TGGT1_262640, Cg8 family protein in Toxoplasma gondii

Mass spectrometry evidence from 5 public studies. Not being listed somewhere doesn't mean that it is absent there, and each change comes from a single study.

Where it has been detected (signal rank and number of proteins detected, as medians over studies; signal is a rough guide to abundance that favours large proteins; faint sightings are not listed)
cultured cells — #1200 of 2600 (1 study)
tachyzoites — #1500 of 4400 (3 studies, 1200 to 1900)

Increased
1% oxygen vs 21% oxygen, in parasites with wild-type TgPRO, in Toxoplasma gondii tachyzoites (RH dKU80 background) complemented with TgPRO, grown in human fibroblasts and isolated: 1.5× (n=3)
1% oxygen vs 21% oxygen, in parasites with RNA-binding-deficient TgPRO mutant, in Toxoplasma gondii tachyzoites (RH dKU80 background) complemented with TgPRO, grown in human fibroblasts and isolated: 1.3× (n=3)